== Metabolite changes in lentil (Lens culinaris cv. Anicia) seeds between 12 h and 24 h of imbibition at 25°C ==

Lentil seeds of cultivar Anicia were soaked and then kept at 100% humidity and 25°C under continuous light. Seeds at 24 h, when most had pushed out a radicle, are compared with seeds at 12 h, when germination had only just begun. Germination sensu stricto ends at radicle protrusion, so this comparison spans its completion.

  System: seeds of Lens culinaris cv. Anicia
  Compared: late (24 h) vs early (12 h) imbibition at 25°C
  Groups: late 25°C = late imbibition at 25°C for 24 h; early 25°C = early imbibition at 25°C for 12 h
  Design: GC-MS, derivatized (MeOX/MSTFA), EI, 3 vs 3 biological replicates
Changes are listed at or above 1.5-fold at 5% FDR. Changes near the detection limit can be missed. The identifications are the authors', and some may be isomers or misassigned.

Of 112 compounds tested, 29 were higher and 4 lower in “late 25°C” than in “early 25°C”.

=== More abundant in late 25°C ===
Name	Fold	Same direction in	q
Fructose	25x	3/3	7e-05
Glucose	17x	3/3	7e-05
Isoleucine	7.2x	3/3	0.0002
Leucine	6.7x	3/3	0.0002
Mannose	6.2x	3/3	0.0009
Serine	5.6x	3/3	0.0002
GABA	5.1x	3/3	0.0006
Threonic acid lactone	4.6x	3/3	0.03
Alanine	4.3x	3/3	0.0002
Proline	4.1x	3/3	0.02
Valine	4.1x	3/3	0.0002
Threonine	3.8x	3/3	0.0002
Glutamine	3.8x	3/3	0.0004
Tyrosine	3.3x	3/3	0.0002
Galactose	3.3x	3/3	0.03
Phenylalanine	3x	3/3	0.0008
Methionine	2.5x	3/3	0.0006
Pinitol	2.5x	3/3	0.0006
D-chiro-Inositol	2.4x	3/3	0.0006
Glycine	2.4x	3/3	0.0004
Threonic acid	2.4x	3/3	0.02
cis-Aconitic acid	2.3x	3/3	0.01
Asparagine	2.1x	3/3	0.005
myo-Inositol	2.1x	3/3	0.0004
Glyceric acid	2x	3/3	0.02
Lysine	1.9x	3/3	0.01
Glutamic acid	1.6x	3/3	0.03
Arbutin	1.6x	3/3	0.01
Arginine	1.5x	3/3	0.02

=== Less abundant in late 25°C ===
Compound	Fold	Same direction in	q
Malic acid	2.4x	3/3	0.0009
Catechin	2.1x	3/3	0.03
Galactinol	1.9x	3/3	0.003
Galactopinitol A	1.5x	3/3	0.02

Fructose and glucose rise most strongly, alongside branched-chain amino acids, serine, proline and GABA, suggesting mobilization of sugar and protein reserves as the radicle starts to grow. Malic acid, catechin and galactinol decline. Seeds at 24 h include emerging radicle tissue, so part of the difference may reflect this new growth.